## Drosophila melanogaster Atpalpha – Sodium/potassium-transporting ATPase subunit alpha

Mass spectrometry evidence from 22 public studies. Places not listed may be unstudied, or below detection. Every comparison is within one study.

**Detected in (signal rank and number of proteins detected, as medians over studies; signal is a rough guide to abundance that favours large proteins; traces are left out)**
- head; #4 of 4600 (4 studies, 2 to 42)
- female reproductive tract; #33 of 1700 (1 study)
- whole body; #46 of 2500 (4 studies, 26 to 72)
- trachea; #30 of 700 (1 study)
- male accessory gland; #51 of 1500 (1 study)
- flight muscle; #77 of 2200 (1 study)
- S2R+ cells; #140 of 4200 (1 study)
- midgut; #99 of 1400 (3 studies, 70 to 110)
- prepupa; #240 of 6900 (1 study)
- larva; #240 of 5100 (2 studies, 170 to 310)
- testis; #460 of 5700 (1 study)
- S2 cells; #860 of 1400 (1 study)
- S2 cells (Drosophila melanogaster with Cricket paralysis virus); #880 of 1400 (1 study)

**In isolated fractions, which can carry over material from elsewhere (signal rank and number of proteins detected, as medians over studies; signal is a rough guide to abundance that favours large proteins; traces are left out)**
- S2 cells, lipid droplets; #120 of 4100 (1 study)
- L2-4 cells, membranes; #240 of 3900 (1 study)
- L2-4 cells, final pellet; #280 of 3300 (1 study)
- ovarian somatic cells, chromatin; #190 of 690 (1 study)
- L2-4 cells, soluble nuclear extract; #450 of 3800 (1 study)
- L2-4 cells, cytoplasm; #460 of 3300 (1 study)
- Kc167 cells, nucleus; #550 of 3600 (1 study)
- L2-4 cells, chromatin; #600 of 3400 (1 study)

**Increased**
- POLγ exonuclease-deficient mtDNA mutator vs tamas wild-type control [fat body of third instar Drosophila melanogaster larvae]: 1.7-fold (n=4)
- P. entomophila infection (16 h) vs uninfected [dissected guts of adult female Drosophila melanogaster]: 1.8-fold (n=5)